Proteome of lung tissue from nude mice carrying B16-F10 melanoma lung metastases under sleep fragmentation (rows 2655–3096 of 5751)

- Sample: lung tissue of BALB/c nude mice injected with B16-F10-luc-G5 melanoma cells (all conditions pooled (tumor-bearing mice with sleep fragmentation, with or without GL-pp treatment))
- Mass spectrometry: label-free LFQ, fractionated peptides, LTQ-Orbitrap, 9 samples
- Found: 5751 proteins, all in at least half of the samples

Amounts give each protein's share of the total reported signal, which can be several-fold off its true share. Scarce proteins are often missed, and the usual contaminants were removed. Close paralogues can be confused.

Alpha-methylacyl-CoA racemase (Amacr): 25 ppm; Rho GTPase-activating protein 25 (Arhgap25): 25 ppm; C-type lectin domain family 2 member D (Clec2d): 25 ppm; Testin (Tes): 25 ppm; Cytochrome c oxidase assembly factor 7 (Coa7): 25 ppm; Putative adenosylhomocysteinase 3 (Ahcyl2): 25 ppm; Armadillo repeat-containing protein 8 (Armc8): 25 ppm; PHD finger-like domain-containing protein 5A (Phf5a): 25 ppm; Lysophospholipase D GDPD1 (Gdpd1): 25 ppm; InaD-like protein (Patj): 25 ppm; Sarcosine dehydrogenase, mitochondrial (Sardh): 25 ppm; DENN domain-containing protein 4C (Dennd4c): 25 ppm; Ubiquitin-conjugating enzyme E2 variant 2 (Ube2v2): 25 ppm; Bifunctional 3'-phosphoadenosine 5'-phosphosulfate synthase 2 (Papss2): 25 ppm; Mixed lineage kinase domain-like protein (Mlkl): 25 ppm; Mitochondrial fission regulator 1-like (Mtfr1l): 25 ppm; Cystatin-C (Cst3): 25 ppm; LIM domain-binding protein 3 (Ldb3): 25 ppm; Bis(5'-nucleosyl)-tetraphosphatase [asymmetrical] (Nudt2): 25 ppm; Peroxisomal biogenesis factor 19 (Pex19): 25 ppm; Tumor protein p63-regulated gene 1-like protein (Tprg1l): 25 ppm; Protein mono-ADP-ribosyltransferase PARP10 (Parp10): 25 ppm; Ubiquitin carboxyl-terminal hydrolase 15 (Usp15): 25 ppm; Regulation of nuclear pre-mRNA domain-containing protein 2 (Rprd2): 25 ppm; UDP-glucuronosyltransferase 1A7 (Ugt1a7/Ugt1a9): 25 ppm; Dynein light chain Tctex-type 1 (Dynlt1): 25 ppm; Ribosome quality control complex subunit NEMF (Nemf): 25 ppm; Drebrin (Dbn1): 25 ppm; Eukaryotic translation initiation factor 4 gamma 3 (Eif4g3): 25 ppm.
WD repeat-containing protein 44 (Wdr44): 25 ppm; Gephyrin (Gphn): 25 ppm; Membrane-associated guanylate kinase, WW and PDZ domain-containing protein 1 (Magi1): 25 ppm; Volume-regulated anion channel subunit LRRC8E (Lrrc8e): 25 ppm, detected in 7 of 9; Tetraspanin-9 (Tspan9): 25 ppm; Exocyst complex component 4 (Exoc4): 25 ppm; Signal transducing adapter molecule 2 (Stam2): 25 ppm; Opioid growth factor receptor (Ogfr): 25 ppm; SRSF protein kinase 1 (Srpk1): 25 ppm; Pleckstrin homology domain-containing family F member 2 (Plekhf2): 25 ppm; SUN domain-containing protein 1 (Sun1): 25 ppm; X-ray repair cross-complementing protein 6 (Xrcc6): 25 ppm; Mitochondrial import receptor subunit TOM34 (Tomm34): 25 ppm; 5'-AMP-activated protein kinase subunit gamma-1 (Prkag1): 24 ppm, detected in 8 of 9; Molybdenum cofactor biosynthesis protein 1 (Mocs1): 24 ppm; HBS1-like protein (Hbs1l): 24 ppm; Cadherin-13 (Cdh13): 24 ppm; Protein MEMO1 (Memo1): 24 ppm; Elongator complex protein 1 (Elp1): 24 ppm; Glycolipid transfer protein (Gltp): 24 ppm; KN motif and ankyrin repeat domain-containing protein 4 (Kank4): 24 ppm; Reticulocalbin-3 (Rcn3): 24 ppm; Serine/threonine-protein kinase B-raf (Braf): 24 ppm, detected in 8 of 9; NADH dehydrogenase [ubiquinone] 1 alpha subcomplex subunit 2 (Ndufa2): 24 ppm; Rho GTPase-activating protein 5 (Arhgap5): 24 ppm; Pleckstrin homology-like domain family B member 1 (Phldb1): 24 ppm; Serine/threonine-protein phosphatase 6 catalytic subunit (Ppp6c): 24 ppm; LYR motif-containing protein 4 (Lyrm4): 24 ppm; Protein NDRG3 (Ndrg3): 24 ppm.
Prefoldin subunit 5 (Pfdn5): 24 ppm; Phosphoinositide 3-kinase regulatory subunit 4 (Pik3r4): 24 ppm; Histone acetyltransferase KAT5 (Kat5): 24 ppm; Cytosolic Fe-S cluster assembly factor NUBP1 (Nubp1): 24 ppm; Tumor necrosis factor receptor type 1-associated DEATH domain protein (Tradd): 24 ppm; NADH dehydrogenase [ubiquinone] 1 alpha subcomplex subunit 11 (Ndufa11): 24 ppm; RalBP1-associated Eps domain-containing protein 1 (Reps1): 24 ppm; Tax1-binding protein 3 (Tax1bp3): 24 ppm, detected in 8 of 9; Fibronectin type-III domain-containing protein 3A (Fndc3a): 24 ppm; Disheveled-associated activator of morphogenesis 2 (Daam2): 24 ppm; Armadillo repeat-containing protein 1 (Armc1): 24 ppm; Protein EFR3 homolog A (Efr3a): 24 ppm; SR-related CTD-associated factor 11 (Scaf11): 24 ppm; Laminin subunit alpha-5 (Lama5): 24 ppm; Epididymis-specific alpha-mannosidase (Man2b2): 24 ppm; Rhotekin (Rtkn): 24 ppm; Gamma-aminobutyric acid receptor-associated protein-like 2 (Gabarapl2/Gabarapl1): 24 ppm; Phosphatidylserine lipase ABHD16A (Abhd16a): 24 ppm; 2-iminobutanoate/2-iminopropanoate deaminase (Rida): 24 ppm, detected in 8 of 9; Tumor protein D52 (Tpd52): 24 ppm; 2'-5'-oligoadenylate synthase 1A (Oas1a): 24 ppm; Isoaspartyl peptidase/L-asparaginase (Asrgl1): 24 ppm; LanC-like protein 2 (Lancl2): 24 ppm; Threonine synthase-like 2 (Thnsl2): 24 ppm; YLP motif-containing protein 1 (Ylpm1): 24 ppm; Putative helicase MOV-10 (Mov10): 24 ppm; Diphosphoinositol polyphosphate phosphohydrolase 1 (Nudt3): 24 ppm, detected in 8 of 9; SH2/SH3 adapter protein Nck1 (Nck1): 24 ppm; Fructose-2,6-bisphosphatase TIGAR (Tigar): 24 ppm, detected in 8 of 9.
Cell cycle control protein 50A (Tmem30a): 24 ppm; Ubiquitin carboxyl-terminal hydrolase 19 (Usp19): 24 ppm; Bifunctional 3'-phosphoadenosine 5'-phosphosulfate synthase 1 (Papss1): 24 ppm; Chromosome alignment-maintaining phosphoprotein 1 (Champ1): 24 ppm, detected in 8 of 9; Tudor-interacting repair regulator protein (Nudt16l1): 23 ppm, detected in 8 of 9; ER membrane protein complex subunit 3 (Emc3): 23 ppm; Elongator complex protein 2 (Elp2): 23 ppm; Mitochondrial inner membrane m-AAA protease component AFG3L2 (Afg3l2): 23 ppm; Serine/threonine-protein kinase TBK1 (Tbk1): 23 ppm, detected in 8 of 9; Alanine aminotransferase 1 (Gpt): 23 ppm; Palmdelphin (Palmd): 23 ppm; Mitochondrial 10-formyltetrahydrofolate dehydrogenase (Aldh1l2): 23 ppm; tRNA (34-2'-O)-methyltransferase regulator WDR6 (Wdr6): 23 ppm; 26S proteasome non-ATPase regulatory subunit 10 (Psmd10): 23 ppm; c-Myc-binding protein (Mycbp): 23 ppm; Choline-phosphate cytidylyltransferase A (Pcyt1a/Pcyt1b): 23 ppm; CDK2-associated and cullin domain-containing protein 1 (Cacul1): 23 ppm; Thioredoxin domain-containing protein 17 (Txndc17): 23 ppm; Serine/threonine-protein kinase 3 (Stk3): 23 ppm; Mitochondrial-processing peptidase subunit beta (Pmpcb): 23 ppm; Lys-63-specific deubiquitinase BRCC36 (Brcc3): 23 ppm; cAMP-dependent protein kinase catalytic subunit alpha (Prkaca): 23 ppm; Aspartyl/asparaginyl beta-hydroxylase (Asph): 23 ppm; Granzyme A (Gzma): 23 ppm; Transcription initiation factor IIB (Gtf2b): 23 ppm; FYN-binding protein 1 (Fyb1): 23 ppm; TBC1 domain family member 9B (Tbc1d9b): 23 ppm; Flap endonuclease 1 (Fen1): 23 ppm; Kinesin-like protein KIF2A (Kif2a): 23 ppm.
Inositol polyphosphate-5-phosphatase A (Inpp5a): 23 ppm; Fibulin-1 (Fbln1): 23 ppm; Alpha-endosulfine (Ensa): 23 ppm; Lysosomal alpha-mannosidase (Man2b1): 23 ppm; Plexin-A1 (Plxna1): 23 ppm; MKI67 FHA domain-interacting nucleolar phosphoprotein (Nifk): 23 ppm; Golgi-associated plant pathogenesis-related protein 1 (Glipr2): 23 ppm; Ribose-phosphate pyrophosphokinase 2 (Prps2): 23 ppm; WD repeat domain phosphoinositide-interacting protein 2 (Wipi2): 23 ppm; Cyclin-dependent kinase 1 (Cdk1): 23 ppm; HEAT repeat-containing protein 5B (Heatr5b): 23 ppm; Disabled homolog 2 (Dab2): 23 ppm; Inhibitor of nuclear factor kappa-B kinase subunit beta (Ikbkb): 23 ppm; U3 small nucleolar RNA-associated protein 15 homolog (Utp15): 23 ppm, detected in 8 of 9; A kinase anchor protein 9 (Akap9): 23 ppm; Ras GTPase-activating-like protein IQGAP2 (Iqgap2): 23 ppm; Ubiquitin-associated protein 2 (Ubap2): 23 ppm; Dedicator of cytokinesis protein 2 (Dock2): 23 ppm; Ras association (RalGDS/AF-6) and pleckstrin homology domains 1 (Raph1): 23 ppm; Cytochrome P450 (Cyp2d22): 23 ppm; 14-3-3 protein gamma (Ywhag): 23 ppm; Mitogen-activated protein kinase kinase kinase kinase 5 (Map4k5): 23 ppm; Protein phosphatase 1 regulatory subunit 12B (Ppp1r12b): 23 ppm; Receptor expression-enhancing protein 6 (Reep6): 23 ppm; Guanine nucleotide-exchange factor SEC12 (Preb): 23 ppm, detected in 8 of 9; FACT complex subunit SSRP1 (Ssrp1): 23 ppm; Cytospin-B (Specc1): 23 ppm; [F-actin]-monooxygenase MICAL3 (Mical3): 23 ppm; Mediator of DNA damage checkpoint protein 1 (Mdc1): 23 ppm.
Endoplasmic reticulum-Golgi intermediate compartment protein 1 (Ergic1): 23 ppm; Ras-related GTP-binding protein A (Rraga/Rragb): 23 ppm; Oxysterol-binding protein-related protein 6 (Osbpl6): 23 ppm; Lon protease homolog 2, peroxisomal (Lonp2): 23 ppm; PRA1 family protein 2 (Praf2): 23 ppm; Actin-binding LIM protein 1 (Ablim1): 23 ppm; Signal peptidase complex subunit 1 (Spcs1): 23 ppm; Serine/threonine-protein kinase TAO3 (Taok3): 23 ppm; Crk-like protein (Crkl): 23 ppm; SNARE-associated protein Snapin (Snapin): 23 ppm; Carboxymethylenebutenolidase homolog (Cmbl): 23 ppm; Mid1-interacting protein 1 (Mid1ip1): 23 ppm; Homer protein homolog 3 (Homer3): 23 ppm; Glutaredoxin-related protein 5, mitochondrial (Glrx5): 23 ppm; Carbonic anhydrase 14 (Ca14): 23 ppm; U1 small nuclear ribonucleoprotein C (Snrpc): 22 ppm; Peroxisomal trans-2-enoyl-CoA reductase (Pecr): 22 ppm; Ragulator complex protein LAMTOR2 (Lamtor2): 22 ppm, detected in 8 of 9; Immunoglobulin-binding protein 1 (Igbp1): 22 ppm; Interferon-induced transmembrane protein 2 (Ifitm2): 22 ppm; Phosphoinositide 3-kinase adapter protein 1 (Pik3ap1): 22 ppm; Tubby-related protein 3 (Tulp3): 22 ppm; Serine/threonine-protein phosphatase CPPED1 (Cpped1): 22 ppm; Protein MAL2 (Mal2): 22 ppm, detected in 8 of 9; Cytokine receptor-like factor 3 (Crlf3): 22 ppm; RING finger protein 214 (Rnf214): 22 ppm; Transducin beta-like protein 2 (Tbl2): 22 ppm; Neurocalcin-delta (Ncald): 22 ppm; Fer-1-like protein 4 (Fer1l4): 22 ppm, detected in 7 of 9.
All-trans-retinol 13,14-reductase (Retsat): 22 ppm; Dual specificity mitogen-activated protein kinase kinase 4 (Map2k4): 22 ppm; Rab GTPase-binding effector protein 1 (Rabep1): 22 ppm; OTU domain-containing protein 4 (Otud4): 22 ppm; Serine/threonine-protein kinase N2 (Pkn2): 22 ppm; Gasdermin-D (Gsdmd): 22 ppm; Calcium uniporter protein, mitochondrial (Mcu): 22 ppm; RNA-binding protein 12 (Rbm12): 22 ppm; Transmembrane protein 87A (Tmem87a): 22 ppm; Alkaline phosphatase, tissue-nonspecific isozyme (Alpl): 22 ppm; 5'-3' exonuclease PLD3 (Pld3): 22 ppm; Guanine nucleotide-binding protein-like 1 (Gnl1): 22 ppm; Cilia- and flagella-associated protein 20 (Cfap20): 22 ppm; DNA (cytosine-5)-methyltransferase 3A (Dnmt3a): 22 ppm; Peptidyl-prolyl cis-trans isomerase H (Ppih): 22 ppm; UV radiation resistance-associated protein (Uvrag): 22 ppm, detected in 8 of 9; Exportin-T (Xpot): 22 ppm; Translation initiation factor eIF2B subunit beta (Eif2b2): 22 ppm; CTP synthase 2 (Ctps2): 22 ppm; RNA-binding protein 10 (Rbm10): 22 ppm; DNA topoisomerase 2-alpha (Top2a): 22 ppm; Procollagen galactosyltransferase 1 (Colgalt1): 22 ppm; NIF3-like protein 1 (Nif3l1): 22 ppm; Probable RNA-binding protein EIF1AD (Eif1ad): 22 ppm; Sortilin-related receptor (Sorl1): 22 ppm; Large ribosomal subunit protein mL37 (Mrpl37): 22 ppm; Golgi membrane protein 1 (Golm1): 22 ppm; Adenylyltransferase and sulfurtransferase MOCS3 (Mocs3): 22 ppm; H-2 class II histocompatibility antigen gamma chain (Cd74): 22 ppm.
SEC24 homolog D, COPII coat complex component (Sec24d): 22 ppm; 7-methylguanosine phosphate-specific 5'-nucleotidase (Nt5c3b): 22 ppm; Formin-binding protein 1-like (Fnbp1l): 22 ppm; Serine--tRNA ligase, mitochondrial (Sars2): 22 ppm; Arsenite methyltransferase (As3mt): 22 ppm; Troponin C, slow skeletal and cardiac muscles (Tnnc1): 22 ppm; Succinate-semialdehyde dehydrogenase, mitochondrial (Aldh5a1): 22 ppm; Adipocyte enhancer-binding protein 1 (Aebp1): 22 ppm; Nuclear pore complex protein Nup88 (Nup88): 22 ppm; UDP-glucose 6-dehydrogenase (Ugdh): 22 ppm, detected in 8 of 9; GTPase Era, mitochondrial (Eral1): 22 ppm; Ubiquitin recognition factor in ER-associated degradation protein 1 (Ufd1): 22 ppm; E3 UFM1-protein ligase 1 (Ufl1): 21 ppm; Serine/threonine-protein phosphatase 4 catalytic subunit (Ppp4c): 21 ppm; YTH domain-containing family protein 2 (Ythdf2): 21 ppm; Zinc finger CCCH domain-containing protein 4 (Zc3h4): 21 ppm; Ras-related protein Rab-3A (Rab3a/Rab3b): 21 ppm; 1-phosphatidylinositol 4,5-bisphosphate phosphodiesterase gamma-2 (Plcg2): 21 ppm; Bifunctional epoxide hydrolase 2 (Ephx2): 21 ppm; Interferon-inducible double-stranded RNA-dependent protein kinase activator A (Prkra): 21 ppm; Iron-sulfur cluster assembly enzyme ISCU (Iscu): 21 ppm, detected in 7 of 9; Lanosterol 14-alpha demethylase (Cyp51a1): 21 ppm; Misshapen-like kinase 1 (Mink1): 21 ppm; AP-3 complex subunit sigma-1 (Ap3s1): 21 ppm; Zinc finger ZZ-type and EF-hand domain-containing protein 1 (Zzef1): 21 ppm; Zinc finger protein 512 (Znf512): 21 ppm; Adenosine deaminase (Ada): 21 ppm; RNA-binding protein FXR2 (Fxr2): 21 ppm; Protein S100-A4 (S100a4): 21 ppm, detected in 8 of 9.
Trans-L-3-hydroxyproline dehydratase (L3hypdh): 21 ppm; SCY1-like protein 2 (Scyl2): 21 ppm; E3 ubiquitin-protein ligase UBR1 (Ubr1): 21 ppm; Ribosomal RNA processing protein 1 homolog B (Rrp1b): 21 ppm; Cleavage and polyadenylation specificity factor subunit 1 (Cpsf1): 21 ppm; Adhesion G protein-coupled receptor F5 (Adgrf5): 21 ppm; Semaphorin-7A (Sema7a): 21 ppm; Protein WWC2 (Wwc2): 21 ppm; DNA-directed RNA polymerase, mitochondrial (Polrmt): 21 ppm, detected in 5 of 9; Tubulin-specific chaperone C (Tbcc): 21 ppm; Protein FAM3C (Fam3c): 21 ppm; Peptidyl-prolyl cis-trans isomerase NIMA-interacting 1 (Pin1): 21 ppm; GMP reductase 2 (Gmpr2): 21 ppm; Dedicator of cytokinesis protein 8 (Dock8): 21 ppm; Retinoic acid receptor responder protein 2 (Rarres2): 21 ppm; Stonin-1 (Ston1): 21 ppm; Sodium/hydrogen exchanger 1 (Slc9a1): 21 ppm; Signal peptidase complex subunit 3 (Spcs3): 21 ppm, detected in 8 of 9; Outer mitochondrial transmembrane helix translocase (Atad1): 21 ppm; Embigin (Emb): 21 ppm; Serum amyloid A-2 protein (Saa2): 21 ppm; Glycine amidinotransferase, mitochondrial (Gatm): 21 ppm; Metaxin-1 (Mtx1): 21 ppm; ATP-dependent RNA helicase SUPV3L1, mitochondrial (Supv3l1): 21 ppm; Dystrophin (Dmd): 21 ppm; Protein PML (Pml): 21 ppm; Dematin (Dmtn): 21 ppm; N-acetyltaurine hydrolase (Pter): 21 ppm; DDB1- and CUL4-associated factor 8 (Dcaf8): 21 ppm.
Liver carboxylesterase 1 (Ces1): 21 ppm; Exosome complex component MTR3 (Exosc6): 21 ppm; Cathepsin S (Ctss): 21 ppm; Paired amphipathic helix protein Sin3a (Sin3a): 21 ppm; Homeobox protein cut-like 1 (Cux1): 21 ppm; Calcium-regulated heat stable protein 1 (Carhsp1): 21 ppm; Annexin A8 (Anxa8): 21 ppm; Sterile alpha motif domain-containing protein 9-like (Samd9l): 21 ppm; Hexokinase-3 (Hk3): 21 ppm; Adenosine 5'-monophosphoramidase HINT2 (Hint2): 20 ppm; Muscleblind-like protein 1 (Mbnl1): 20 ppm, detected in 7 of 9; pre-mRNA 3' end processing protein WDR33 (Wdr33): 20 ppm; Haloacid dehalogenase-like hydrolase domain-containing protein 2 (Hdhd2): 20 ppm; Indoleamine 2,3-dioxygenase 1 (Ido1): 20 ppm; Kinesin light chain 4 (Klc4): 20 ppm; Beta-galactosidase (Glb1): 20 ppm; Succinate dehydrogenase [ubiquinone] cytochrome b small subunit, mitochondrial (Sdhd): 20 ppm; Conserved oligomeric Golgi complex subunit 1 (Cog1): 20 ppm; Ankyrin repeat domain-containing protein 13A (Ankrd13a): 20 ppm; AN1-type zinc finger protein 6 (Zfand6): 20 ppm; Ubiquitin-like domain-containing CTD phosphatase 1 (Ublcp1): 20 ppm; Mitochondrial disaggregase (Clpb): 20 ppm; Mutated in colorectal cancers (Mcc): 20 ppm; Vesicle transport protein GOT1B (Golt1b): 20 ppm, detected in 8 of 9; Acetyl-coenzyme A synthetase, cytoplasmic (Acss2): 20 ppm; Isopentenyl-diphosphate Delta-isomerase 1 (Idi1): 20 ppm; Programmed cell death protein 10 (Pdcd10): 20 ppm; Protein Shroom3 (Shroom3): 20 ppm; TBC1 domain family member 4 (Tbc1d4): 20 ppm.
Huntingtin (Htt): 20 ppm; Ankyrin-3 (Ank3): 20 ppm; Dynactin subunit 3 (Dctn3): 20 ppm; Cytohesin-3 (Cyth3): 20 ppm; Selenoprotein F (Selenof): 20 ppm; UBX domain-containing protein 4 (Ubxn4): 20 ppm; Rho GTPase-activating protein 45 (Arhgap45): 20 ppm; Perilipin-4 (Plin4): 20 ppm; MAP/microtubule affinity-regulating kinase 3 (Mark3): 20 ppm; Mammalian ependymin-related protein 1 (Epdr1): 20 ppm; Transport and Golgi organization protein 1 homolog (Mia3): 20 ppm; Ras association domain-containing protein 2 (Rassf2): 20 ppm; Cleavage stimulation factor subunit 1 (Cstf1): 20 ppm; UPF0598 protein C8orf82 homolog (Q8VE95): 20 ppm; FAS-associated factor 1 (Faf1): 20 ppm; UBX domain-containing protein 6 (Ubxn6): 20 ppm, detected in 8 of 9; TOM1-like protein 2 (Tom1l2): 20 ppm; Tumor susceptibility gene 101 protein (Tsg101): 20 ppm; ATP-dependent RNA helicase DHX29 (Dhx29): 20 ppm; mRNA export factor (Rae1): 20 ppm; Signal recognition particle 9 kDa protein (Srp9): 20 ppm; Equilibrative nucleoside transporter 1 (Slc29a1): 20 ppm; 1-acyl-sn-glycerol-3-phosphate acyltransferase gamma (Agpat3): 20 ppm; Rap guanine nucleotide exchange factor 4 (Rapgef4): 20 ppm; Peptidylprolyl isomerase domain and WD repeat-containing protein 1 (Ppwd1): 20 ppm; Polymerase delta-interacting protein 2 (Poldip2): 20 ppm; Ragulator complex protein LAMTOR3 (Lamtor3): 20 ppm; 2-hydroxyacyl-CoA lyase 2 (Ilvbl): 20 ppm; Epidermal growth factor receptor (Egfr): 20 ppm.
Pseudouridylate synthase 1 homolog (Pus1): 20 ppm; Receptor-type tyrosine-protein phosphatase gamma (Ptprg): 20 ppm; Ecotropic viral integration site 5 like (Evi5l): 20 ppm, detected in 8 of 9; AP-3 complex subunit mu-1 (Ap3m1): 20 ppm, detected in 8 of 9; Protein NipSnap homolog 1 (Nipsnap1): 20 ppm; Wings apart-like protein homolog (Wapl): 19 ppm; Golgi phosphoprotein 3 (Golph3): 19 ppm; Chemerin-like receptor 1 (Cmklr1): 19 ppm; Cytochrome b-245 light chain (Cyba): 19 ppm; Huntingtin-interacting protein K (Hypk): 19 ppm; Polypeptide N-acetylgalactosaminyltransferase 2 (Galnt2): 19 ppm; Exportin-5 (Xpo5): 19 ppm; Protein YIF1B (Yif1b): 19 ppm; Vacuolar protein sorting-associated protein 45 (Vps45): 19 ppm; Serine/threonine-protein kinase Nek7 (Nek7): 19 ppm; Phospholipase D1 (Pld1): 19 ppm; WD repeat-containing protein 75 (Wdr75): 19 ppm; Cystatin domain containing 4 (Cstdc4): 19 ppm; DnaJ homolog subfamily A member 3, mitochondrial (Dnaja3): 19 ppm; TBC1 domain family member 1 (Tbc1d1): 19 ppm; Nuclear pore complex protein Nup107 (Nup107): 19 ppm; BLOC-1-related complex subunit 5 (Borcs5): 19 ppm; 6-pyruvoyl tetrahydrobiopterin synthase (Pts): 19 ppm; Quinone oxidoreductase-like protein 1 (Cryzl1): 19 ppm; RNA-binding protein with multiple splicing (Rbpms): 19 ppm, detected in 8 of 9; Protein transport protein Sec24A (Sec24a): 19 ppm; Liprin-beta-2 (Ppfibp2): 19 ppm; DNA-directed RNA polymerase II subunit RPB2 (Polr2b): 19 ppm; Carboxylic ester hydrolase (Ces2g): 19 ppm.
Lysophosphatidylserine lipase ABHD12 (Abhd12): 19 ppm; Ubiquitin carboxyl-terminal hydrolase 39 (Usp39): 19 ppm; Pumilio homolog 3 (Pum3): 19 ppm; Lysosomal acid glucosylceramidase (Gba1): 19 ppm, detected in 8 of 9; Protein PRRC2B (Prrc2b): 19 ppm; Schlafen family member 5 (Slfn5): 19 ppm; Transmembrane emp24 domain-containing protein 5 (Tmed5): 19 ppm, detected in 8 of 9; Transcriptional repressor protein YY1 (Yy1): 19 ppm, detected in 8 of 9; WD repeat-containing protein 91 (Wdr91): 19 ppm; Procollagen-lysine,2-oxoglutarate 5-dioxygenase 2 (Plod2): 19 ppm; Claudin-18 (Cldn18): 19 ppm; Polypeptide N-acetylgalactosaminyltransferase 1 (Galnt1): 19 ppm; Melanoma-associated antigen D1 (Maged1): 19 ppm; Protein kinase C iota type (Prkci): 19 ppm; Receptor-type tyrosine-protein phosphatase eta (Ptprj): 19 ppm; Carbonic anhydrase-related protein (Ca8): 19 ppm; Decreased expression in renal and prostate cancer protein (Derpc): 19 ppm; Angiopoietin-2 (Angpt2): 19 ppm; Phosphatidylinositol 3,4,5-trisphosphate 5-phosphatase 2 (Inppl1): 19 ppm; Small ribosomal subunit protein mS31 (Mrps31): 19 ppm; Sterol-4-alpha-carboxylate 3-dehydrogenase, decarboxylating (Nsdhl): 19 ppm; E3 ubiquitin-protein ligase MARCHF5 (Marchf5): 19 ppm; Ubiquitin-like protein 4A (Ubl4a): 19 ppm; Transmembrane protein 87B (Tmem87b): 19 ppm; E3 ubiquitin-protein ligase CBL (Cbl): 19 ppm; CDK5 regulatory subunit-associated protein 3 (Cdk5rap3): 19 ppm; CDP-diacylglycerol--glycerol-3-phosphate 3-phosphatidyltransferase, mitochondrial (Pgs1): 19 ppm; Plexin domain-containing protein 2 (Plxdc2): 19 ppm; SH3 domain-containing kinase-binding protein 1 (Sh3kbp1): 19 ppm.
Polyunsaturated fatty acid lipoxygenase ALOX12 (Alox12): 19 ppm; Negative elongation factor A (Nelfa): 19 ppm; Serine/threonine-protein phosphatase 4 regulatory subunit 3B (Ppp4r3b): 19 ppm; Pre-mRNA-splicing factor RBM22 (Rbm22): 18 ppm; Aspartate--tRNA ligase, mitochondrial (Dars2): 18 ppm; GMP reductase 1 (Gmpr): 18 ppm; Casein kinase I isoform delta (Csnk1d): 18 ppm; Protein NipSnap homolog 3B (Nipsnap3b): 18 ppm, detected in 8 of 9; Neutrophil gelatinase-associated lipocalin (Lcn2): 18 ppm; Resistin-like gamma (Retnlg): 18 ppm, detected in 8 of 9; Hsp70-binding protein 1 (Hspbp1): 18 ppm; Prostaglandin E synthase 2 (Ptges2): 18 ppm; SR-related and CTD-associated factor 8 (Scaf8): 18 ppm; Thioredoxin-related transmembrane protein 2 (Tmx2): 18 ppm; Replication factor C subunit 2 (Rfc2): 18 ppm; ATP-dependent RNA helicase DDX18 (Ddx18): 18 ppm; Tuberin (Tsc2): 18 ppm; Bromodomain-containing protein 7 (Brd7): 18 ppm; SAFB-like transcription modulator (Sltm): 18 ppm; Protein adenylyltransferase SelO, mitochondrial (Selenoo): 18 ppm; Nucleoporin NUP35 (Nup35): 18 ppm; Lysocardiolipin acyltransferase 1 (Lclat1): 18 ppm; BRO1 domain-containing protein BROX (Brox): 18 ppm; Nicotinate phosphoribosyltransferase (Naprt): 18 ppm; Protein polybromo-1 (Pbrm1): 18 ppm; Golgi-associated PDZ and coiled-coil motif-containing protein (Gopc): 18 ppm; Probable E3 ubiquitin-protein ligase IRF2BPL (Irf2bpl): 18 ppm; Ankyrin repeat and KH domain containing 1 (Ankhd1): 18 ppm; MMS19 nucleotide excision repair protein homolog (Mms19): 18 ppm.
Derlin-2 (Derl2): 18 ppm; Integrin alpha-5 (Itga5): 18 ppm; Bcl-2-like protein 13 (Bcl2l13): 18 ppm; Methionine-R-sulfoxide reductase B3, mitochondrial (Msrb3): 18 ppm; Deoxyguanosine kinase, mitochondrial (Dguok): 18 ppm; Aladin (Aaas): 18 ppm, detected in 8 of 9; Methylglutaconyl-CoA hydratase, mitochondrial (Auh): 18 ppm; NADH dehydrogenase [ubiquinone] 1 beta subcomplex subunit 8, mitochondrial (Ndufb8): 18 ppm; F-box-like/WD repeat-containing protein TBL1XR1 (Tbl1xr1): 18 ppm; Synapse-associated protein 1 (Syap1): 18 ppm; Activity-dependent neuroprotector homeobox protein (Adnp): 18 ppm; Pre-mRNA-processing factor 39 (Prpf39): 18 ppm; Superkiller complex protein 8 (Skic8): 18 ppm; 1-phosphatidylinositol 4,5-bisphosphate phosphodiesterase delta-1 (Plcd1): 18 ppm; ATP-dependent translocase ABCB1 (Abcb1b): 18 ppm; Rhotekin-2 (Rtkn2): 18 ppm; DNA ligase 1 (Lig1): 18 ppm; SAM and SH3 domain-containing protein 1 (Sash1): 18 ppm; Nuclear pore complex protein Nup160 (Nup160): 18 ppm; Major facilitator superfamily domain-containing protein 6 (Mfsd6): 18 ppm; Peptidoglycan recognition protein 1 (Pglyrp1): 18 ppm, detected in 8 of 9; BH3-interacting domain death agonist (Bid): 18 ppm; Coxsackievirus and adenovirus receptor homolog (Cxadr): 18 ppm; [Pyruvate dehydrogenase (acetyl-transferring)] kinase isozyme 3, mitochondrial (Pdk3): 18 ppm; Cyclic AMP-responsive element-binding protein 1 (Creb1): 18 ppm; Ankyrin repeat domain-containing protein 40 (Ankrd40): 18 ppm; Exosome complex component RRP43 (Exosc8): 18 ppm; Large ribosomal subunit protein mL46 (Mrpl46): 18 ppm; Tubulin beta-1 chain (Tubb1): 18 ppm.
Ral GTPase-activating protein subunit beta (Ralgapb): 18 ppm; Cotranscriptional regulator ARB2A (Arb2a): 18 ppm; Pre-mRNA-processing factor 40 homolog A (Prpf40a): 18 ppm; Aldehyde oxidase 1 (Aox1): 18 ppm; Armadillo repeat-containing protein 6 (Armc6): 17 ppm; Vacuolar protein sorting-associated protein 28 homolog (Vps28): 17 ppm; Trafficking protein particle complex subunit 6B (Trappc6b): 17 ppm.